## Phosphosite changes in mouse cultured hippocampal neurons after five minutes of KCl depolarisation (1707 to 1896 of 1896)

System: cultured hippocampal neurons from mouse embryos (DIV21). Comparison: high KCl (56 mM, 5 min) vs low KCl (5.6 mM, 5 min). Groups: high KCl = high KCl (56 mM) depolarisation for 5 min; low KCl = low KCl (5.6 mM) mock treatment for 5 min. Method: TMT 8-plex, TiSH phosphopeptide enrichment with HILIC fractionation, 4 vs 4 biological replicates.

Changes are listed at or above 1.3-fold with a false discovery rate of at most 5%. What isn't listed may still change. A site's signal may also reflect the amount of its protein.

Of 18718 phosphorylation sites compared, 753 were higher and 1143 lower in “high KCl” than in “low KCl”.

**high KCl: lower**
Electroneutral sodium bicarbonate exchanger 1 (Slc4a8 S1045) [Q8JZR6]: 1.5×; Protocadherin 9 (Pcdh9 S820) [A0A0A6YY37]: 1.5×; Tripartite motif-containing protein 67 (Trim67 T38) [Q505D9]: 1.5×; SNF-related serine/threonine-protein kinase (Snrk S518) [Q8VDU5]: 1.5×; Ataxin-2-like protein (Atxn2l S453) [Q7TQH0]: 1.5×; IQ motif and SEC7 domain-containing protein 2 (Iqsec2 Y89) [Q5DU25]: 1.5×; Pre-mRNA-processing factor 6 (Prpf6 T266) [Q91YR7]: 1.5×; Pleckstrin homology domain containing, family A member 5 (Plekha5 T582) [E9Q6H8]: 1.5×; Lipid phosphate phosphatase-related protein type 4 (Lppr4 T36) [A0A0G2JGY9]: 1.5×; F-BAR domain only protein 1 (Fcho1 S518) [Q8K285]: 1.5×; Nuclear receptor-binding protein 2 (Nrbp2 T409) [Q91V36]: 1.5×; E3 SUMO-protein ligase RanBP2 (Ranbp2 S954) [Q9ERU9]: 1.5×; Prickle-like protein 2 (Prickle2 S754) [Q80Y24]: 1.5×; Ral GTPase-activating protein subunit alpha-1 (Ralgapa1 S796) [Q6GYP7]: 1.5×; Dynamin-1 (Dnm1 S778) [P39053]: 1.5×; Disabled homolog 2-interacting protein (Dab2ip S1168) [Q3UHC7]: 1.5×; Ensconsin (Map7 S209) [O88735]: 1.5×; E3 ubiquitin-protein ligase Praja-1 (Pja1 S30) [O55176]: 1.5×; Melanoma inhibitory activity protein 2 (Ctage5 S576) [H3BKL6]: 1.5×; Astrotactin-1 (Astn1 S376) [Q61137]: 1.5×; PEX5-related protein (Pex5l S129) [Q8C437]: 1.5×.
Adhesion G protein-coupled receptor B1 (Adgrb1 S1276) [Q3UHD1]: 1.5×; Leucine-rich repeat transmembrane protein FLRT3 (Flrt3 S593) [Q8BGT1]: 1.4×; Serine/threonine-protein kinase LMTK2 (Lmtk2 S742) [Q3TYD6]: 1.4×; Catenin alpha-2 (Ctnna2 S901) [Q61301]: 1.4×; Proline rich 36 (Prr36 S209) [E9PV26]: 1.4×; Capping protein inhibiting regulator of actin like (Cracdl S1125) [E9Q3M9]: 1.4×; NEDD4-like E3 ubiquitin-protein ligase WWP2 (Wwp2 S211) [Q9DBH0]: 1.4×; Adhesion G protein-coupled receptor B1 (Adgrb1 S1304) [Q3UHD1]: 1.4×; Formin-2 (Fmn2 S747) [Q9JL04]: 1.4×; Protein PRRC2A (Prrc2a S1012) [Q7TSC1]: 1.4×; 5'-3' exoribonuclease 1 (Xrn1 S1328) [P97789]: 1.4×; Microtubule-associated protein 2 (Map2 S63) [P20357]: 1.4×; Spectrin beta chain (Sptbn4 T2301) [Q91ZE6]: 1.4×; Bridge-like lipid transfer protein family member 1 (Bltp1 S1305) [A2AAE1]: 1.4×; Sphingomyelin phosphodiesterase 3 (Smpd3 S294) [Q9JJY3]: 1.4×; Syntaphilin (Snph T292) [Q80U23]: 1.4×; Protein kinase C and casein kinase substrate in neurons protein 2 (Pacsin2 S386) [Q9WVE8]: 1.4×; Membrane-associated guanylate kinase, WW and PDZ domain-containing protein 2 (Magi2 S219) [Q9WVQ1]: 1.4×; Dual specificity tyrosine-phosphorylation-regulated kinase 2 (Dyrk2 S30) [Q5U4C9]: 1.4×; Ataxin-2-like protein (Atxn2l S499) [Q7TQH0]: 1.4×; Voltage-dependent L-type calcium channel subunit beta-4 (Cacnb4 S423) [Q8R0S4]: 1.4×.
Synaptojanin-1 (Synj1 S1049) [Q8CHC4]: 1.4×; Protein enabled homolog (Enah T359) [Q03173]: 1.4×; TBC1 domain family member 10B (Tbc1d10b S664) [Q8BHL3]: 1.4×; OTU domain-containing protein 7A (Otud7a S749) [Q8R554]: 1.4×; Calmodulin-regulated spectrin-associated protein 2 (Camsap2 S673) [Q8C1B1]: 1.4×; Junction-mediating and -regulatory protein (Jmy S134) [Q9QXM1]: 1.4×; NEDD4-binding protein 1 (N4bp1 T241) [Q6A037]: 1.4×; Dapper homolog 3 (Dact3 S456) [Q0PHV7]: 1.4×; Phosphatidylinositol 4,5-bisphosphate 5-phosphatase A (Inpp5j S874) [P59644]: 1.4×; Transmembrane and coiled-coil domains protein 1 (Tmcc1 S378) [Q69ZZ6]: 1.4×; Cyclin-dependent kinase 17 (Cdk17 S92) [Q8K0D0]: 1.4×; Microtubule-associated protein 2 (Map2 S588) [P20357]: 1.4×; Neuron navigator 1 (Nav1 S756) [Q8CH77]: 1.4×; TGF-beta-activated kinase 1 and MAP3K7-binding protein 3 (Tab3 S389) [Q571K4]: 1.4×; Solute carrier family 12 member 6 (Slc12a6 S1064) [Q924N4]: 1.4×; Enhancer of mRNA-decapping protein 4 (Edc4 S849) [Q3UJB9]: 1.4×; Eukaryotic translation initiation factor 4 gamma 2 (Eif4g2 T507) [Q62448]: 1.4×; Protein FAM53C (Fam53c S234) [Q8BXQ8]: 1.4×; Protein enabled homolog (Enah S351) [Q03173]: 1.4×; Alpha-tubulin N-acetyltransferase 1 (Atat1 S315) [Q8K341]: 1.4×; LIM domain only 7 (Lmo7 T927) [E9PYF4]: 1.4×.
Serine/threonine-protein kinase DCLK1 (Dclk1 T336) [Q9JLM8]: 1.4×; Phospholipid transfer protein C2CD2L (C2cd2l S703) [Q80X80]: 1.4×; Prickle-like protein 2 (Prickle2 T752) [Q80Y24]: 1.4×; Rho GTPase-activating protein 23 (Arhgap23 S515) [Q69ZH9]: 1.4×; Disks large homolog 3 (Dlg3 S513) [P70175]: 1.4×; Microtubule-associated protein 1S (Map1s S684) [Q8C052]: 1.4×; Neurabin-1 (Ppp1r9a S192) [H3BJD6]: 1.4×; Actin filament-associated protein 1 (Afap1 S669) [Q80YS6]: 1.4×; Pleckstrin homology domain-containing family A member 6 (Plekha6 S336) [Q7TQG1]: 1.4×; Band 4.1-like protein 3 (Epb41l3 T518) [Q9WV92]: 1.4×; Nck-associated protein 5-like (Nckap5l S436) [Q6GQX2]: 1.4×; SLIT and NTRK-like protein 5 (Slitrk5 S845) [Q810B7]: 1.4×; Microtubule-associated protein 1A (Map1a S322) [Q9QYR6]: 1.4×; Sodium/hydrogen exchanger 1 (Slc9a1 S707) [Q61165]: 1.4×; TBC1 domain family member 1 (Tbc1d1 T739) [Q60949]: 1.4×; Rab GTPase-activating protein 1 (Rabgap1 S486) [A2AWA9]: 1.4×; Microtubule-actin cross-linking factor 1 (Macf1 S7277) [E9PVY8]: 1.4×; Band 4.1-like protein 3 (Epb41l3 T495) [Q9WV92]: 1.4×; Dip2c protein (Dip2c S145) [B7ZMZ7]: 1.4×; Potassium voltage-gated channel subfamily KQT member 5 (Kcnq5 S832) [Q9JK45]: 1.4×; SLIT-ROBO Rho GTPase-activating protein 1 (Srgap1 S883) [Q91Z69]: 1.4×.
G protein-regulated inducer of neurite outgrowth 1 (Gprin1 T443) [Q3UNH4]: 1.4×; Synaptojanin-1 (Synj1 T1048) [Q8CHC4]: 1.4×; LIM domain only 7 (Lmo7 S1533) [E9PYF4]: 1.4×; BAR/IMD domain-containing adapter protein 2 (Baiap2 T356) [Q8BKX1]: 1.4×; Eukaryotic translation initiation factor 4 gamma 3 (Eif4g3 S281) [Q80XI3]: 1.4×; Ral GTPase-activating protein subunit alpha-2 (Ralgapa2 S765) [A3KGS3]: 1.4×; Non-specific serine/threonine protein kinase (Pak1 S220) [O88643]: 1.4×; Microtubule-associated protein 2 (Map2 S1567) [P20357]: 1.4×; Regulator of nonsense transcripts 1 (Upf1 S1102) [Q9EPU0]: 1.4×; Serine/threonine-protein kinase DCLK2 (Dclk2 S35) [Q6PGN3]: 1.4×; Disks large homolog 4 (Dlg4 S295) [Q62108]: 1.4×; Transport and Golgi organization protein 1 homolog (Mia3 S1770) [Q8BI84]: 1.4×; Dendrin (Ddn S138) [Q80TS7]: 1.4×; CLIP-associating protein 1 (Clasp1 S1184) [E9QNY9]: 1.4×; Voltage-dependent R-type calcium channel subunit alpha-1E (Cacna1e T2111) [Q61290]: 1.4×; E3 ubiquitin-protein ligase MSL2 (Msl2 S345) [Q69ZF8]: 1.4×; Electroneutral sodium bicarbonate exchanger 1 (Slc4a8 S1046) [Q8JZR6]: 1.4×; Rab11 family-interacting protein 2 (Rab11fip2 S388) [G3XA57]: 1.4×; Bridge-like lipid transfer protein family member 3B (Bltp3b T420) [A2RSJ4]: 1.4×; Lipid phosphate phosphatase-related protein type 4 (Lppr4 S416) [A0A0G2JGY9]: 1.4×; Synaptopodin (Synpo S893) [Q8CC35]: 1.4×.
Rap1 GTPase-activating protein 1 (Rap1gap S498) [A2ALS5]: 1.4×; Signal-induced proliferation-associated 1-like protein 1 (Sipa1l1 S1487) [Q8C0T5]: 1.4×; Dynamin-1 (Dnm1 S777) [P39053]: 1.4×; SRC kinase signaling inhibitor 1 (Srcin1 S353) [Q9QWI6]: 1.4×; Protein TANC2 (Tanc2 T236) [A2A690]: 1.4×; Ubiquitin carboxyl-terminal hydrolase (Usp24 S2602) [E9PV45]: 1.4×; CAP-Gly domain-containing linker protein 2 (Clip2 S295) [Q9Z0H8]: 1.4×; Rab GTPase-binding effector protein 1 (Rabep1 T413) [O35551]: 1.4×; CLIP-associating protein 2 (Clasp2 S570) [Q8BRT1]: 1.4×; Voltage-dependent R-type calcium channel subunit alpha-1E (Cacna1e S1980) [Q61290]: 1.4×; AN1-type zinc finger protein 5 (Zfand5 S128) [O88878]: 1.4×; Protein FAM171B (Fam171b S436) [Q14CH0]: 1.4×; Protein FAM117B (Fam117b S444) [Q3U3E2]: 1.4×; CLIP-associating protein 1 (Clasp1 S677) [E9QNY9]: 1.4×; Protein bassoon (Bsn S121) [O88737]: 1.4×; Liprin-alpha-3 (Ppfia3 S1164) [P60469]: 1.4×; SNF-related serine/threonine-protein kinase (Snrk S351) [Q8VDU5]: 1.4×; Serine/threonine-protein kinase 24 (Stk24 T178) [Q99KH8]: 1.4×; Rho GTPase-activating protein 32 (Arhgap32 T1094) [Q811P8]: 1.4×; AN1-type zinc finger protein 2B (Zfand2b S173) [Q91X58]: 1.4×; EH domain-binding protein 1 (Ehbp1 S719) [Q69ZW3]: 1.4×.
Voltage-dependent T-type calcium channel subunit alpha (Cacna1i S1017) [E9Q7P2]: 1.4×; Lipid phosphate phosphatase-related protein type 4 (Lppr4 T359) [A0A0G2JGY9]: 1.4×; Cytoplasmic dynein 1 light intermediate chain 2 (Dync1li2 S391) [Q6PDL0]: 1.4×; Melanoma inhibitory activity protein 2 (Ctage5 S533) [H3BKL6]: 1.4×; Glutamate receptor ionotropic, NMDA 2B (Grin2b S1116) [Q01097]: 1.4×; Rab11 family-interacting protein 5 (Rab11fip5 S209) [Q8R361]: 1.4×; Cytoplasmic dynein 1 light intermediate chain 1 (Dync1li1 S421) [Q8R1Q8]: 1.4×; Kinase suppressor of Ras 1 (Ksr1 S320) [Q61097]: 1.4×; ERC protein 2 (Erc2 S18) [Q6PH08]: 1.4×; Bridge-like lipid transfer protein family member 1 (Bltp1 S1301) [A2AAE1]: 1.4×; Phosphatase and actin regulator 1 (Phactr1 T104) [Q2M3X8]: 1.4×; Ras-specific guanine nucleotide-releasing factor 1 (Rasgrf1 S736) [P27671]: 1.4×; Oxysterol-binding protein-related protein 8 (Osbpl8 S13) [B9EJ86]: 1.4×; Connector enhancer of kinase suppressor of ras 2 (Cnksr2 S808) [Q80YA9]: 1.4×; Disks large-associated protein 3 (Dlgap3 S165) [Q6PFD5]: 1.4×; E3 ubiquitin-protein ligase MYCBP2 (Mycbp2 S2884) [Q7TPH6]: 1.4×; Synapsin-1 (Syn1 S39) [O88935]: 1.4×; Sodium-dependent neutral amino acid transporter SLC6A17 (Slc6a17 S701) [Q8BJI1]: 1.4×; E3 ubiquitin-protein ligase MYCBP2 (Mycbp2 S2911) [Q7TPH6]: 1.4×; Secretory carrier-associated membrane protein 3 (Scamp3 S78) [O35609]: 1.4×; Proline-rich transmembrane protein 2 (Prrt2 S100) [E9PUL5]: 1.4×.
Protein bassoon (Bsn S105) [O88737]: 1.4×; Arfaptin-2 (Arfip2 S72) [Q8K221]: 1.4×; Intersectin-2 (Itsn2 S211) [Q9Z0R6]: 1.3×; AP2-associated protein kinase 1 (Aak1 S676) [Q3UHJ0]: 1.3×; Prickle-like protein 2 (Prickle2 T674) [Q80Y24]: 1.3×; Synergin gamma (Synrg S1067) [Q5SV85]: 1.3×; Disks large-associated protein 3 (Dlgap3 S447) [Q6PFD5]: 1.3×; Oxysterol-binding protein-related protein 8 (Osbpl8 S14) [B9EJ86]: 1.3×; Epsin-1 (Epn1 S418) [Q80VP1]: 1.3×; Transforming acidic coiled-coil-containing protein 2 (Tacc2 S514) [Q9JJG0]: 1.3×; CLIP-associating protein 1 (Clasp1 S1211) [E9QNY9]: 1.3×; CaM kinase-like vesicle-associated protein (Camkv T438) [Q3UHL1]: 1.3×; MAP/microtubule affinity-regulating kinase 4 (Mark4 S438) [Q8CIP4]: 1.3×; Trafficking protein particle complex subunit 9 (Trappc9 S834) [Q3U0M1]: 1.3×; Tax1-binding protein 1 homolog (Tax1bp1 S632) [Q3UKC1]: 1.3×; Serine/threonine-protein kinase MARK1 (Mark1 T465) [Q8VHJ5]: 1.3×; Arf-GAP domain and FG repeat-containing protein 1 (Agfg1 S167) [Q8K2K6]: 1.3×; Microtubule-associated protein 1A (Map1a T2064) [Q9QYR6]: 1.3×; Rab11 family-interacting protein 5 (Rab11fip5 S278) [Q8R361]: 1.3×; Exocyst complex component 1 (Exoc1 S470) [Q8R3S6]: 1.3×; Exocyst complex component 1 (Exoc1 S473) [Q8R3S6]: 1.3×.
Leucine-rich repeat protein SHOC-2 (Shoc2 T71) [O88520]: 1.3×; SH3 and multiple ankyrin repeat domains protein 2 (Shank2 T763) [Q80Z38]: 1.3×; Synapsin-2 (Syn2 S53) [Q64332]: 1.3×; Synaptojanin-1 (Synj1 S1175) [Q8CHC4]: 1.3×; Traf2 and NCK-interacting protein kinase (Tnik S651) [P83510]: 1.3×; Disabled homolog 2-interacting protein (Dab2ip S995) [Q3UHC7]: 1.3×; Rap1 GTPase-activating protein 2 (Rap1gap2 S525) [Q5SVL6]: 1.3×; Leucine-rich repeat-containing protein 7 (Lrrc7 S889) [Q80TE7]: 1.3×; YTH domain-containing family protein 2 (Ythdf2 S2) [Q91YT7]: 1.3×; Serine/threonine-protein kinase DCLK2 (Dclk2 T61) [Q6PGN3]: 1.3×; Afadin (Mllt4 T1217) [E9Q852]: 1.3×; FERM, ARHGEF and pleckstrin domain-containing protein 1 (Farp1 S516) [F8VPU2]: 1.3×; Sodium/hydrogen exchanger 1 (Slc9a1 S609) [Q61165]: 1.3×; LIM domain kinase 2 (Limk2 T278) [O54785]: 1.3×; T-lymphoma invasion and metastasis-inducing protein 1 (Tiam1 S231) [Q60610]: 1.3×; Caskin-1 (Caskin1 S891) [Q6P9K8]: 1.3×; A-type voltage-gated potassium channel KCND2 (Kcnd2 S574) [Q9Z0V2]: 1.3×; Microtubule-actin cross-linking factor 1 (Macf1 S7281) [E9PVY8]: 1.3×; WD repeat-containing protein 47 (Wdr47 S297) [Q8CGF6]: 1.3×; Caskin-1 (Caskin1 S432) [Q6P9K8]: 1.3×; Eukaryotic translation initiation factor 4B (Eif4b S406) [Q8BGD9]: 1.3×.
Caskin-1 (Caskin1 S791) [Q6P9K8]: 1.3×.